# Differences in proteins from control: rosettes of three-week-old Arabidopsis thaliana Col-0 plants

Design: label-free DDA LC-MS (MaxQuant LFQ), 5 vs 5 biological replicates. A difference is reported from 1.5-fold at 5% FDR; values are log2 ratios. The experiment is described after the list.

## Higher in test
At2g42690 (Phospholipase A1-IIdelta): +3.3; PURU1/PURU2 (Formyltetrahydrofolate deformylase 1, mitochondrial): +1.9; LOX2 (Lipoxygenase 2, chloroplastic): +1.9; PAF2 (Proteasome subunit alpha type-1-B): +1.1; MES3 (Methylesterase 3): +1.0; PME3 (Pectinesterase/pectinesterase inhibitor 3): +1.0; AT5G38520 (CHLOROPHYLL DEPHYTYLASE1): +1.0; At5g59910/At2g28720/At5g22880/… (Histone H2B.11): +0.7.

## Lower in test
CSP3 (Cold shock domain-containing protein 3): -1.1; MLP43 (MLP-like protein 43): -1.0.

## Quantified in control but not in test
PH1 (Pleckstrin homology domain-containing protein 1): 4/5 replicates; At2g30930 (Expressed protein): 4/5 replicates; ASB2 (Anthranilate synthase beta subunit 2, chloroplastic): 4/5 replicates; CSD3 (Superoxide dismutase [Cu-Zn] 3): 5/5 replicates; At4g01883 (Coenzyme Q-binding protein COQ10 START domain-containing protein): 4/5 replicates.

The two groups: 20 mM H2O2 (30 min) vs water control. Whole rosettes of three-week-old Arabidopsis Col-0 plants were pre-incubated in water for one hour and then immersed in 20 mM hydrogen peroxide or in water for thirty minutes. Hydrogen peroxide is a reactive oxygen species that serves as a stress signal in plants and rapidly raises cytosolic calcium. The study used this treatment to find protein changes in leaves within the first half hour of oxidative stress.

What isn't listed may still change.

The strongest increase is in phospholipase A1-IIdelta, which releases fatty acids from membrane lipids, together with lipoxygenase 2, which oxygenates such fatty acids to begin jasmonate and oxylipin synthesis; together they point to early activation of the oxylipin pathway. Cell-wall modifying pectin methylesterase 3 and chlorophyll dephytylase 1 also rise. Proteins listed as found only in controls were not detected in the treated samples and may simply have fallen below detection.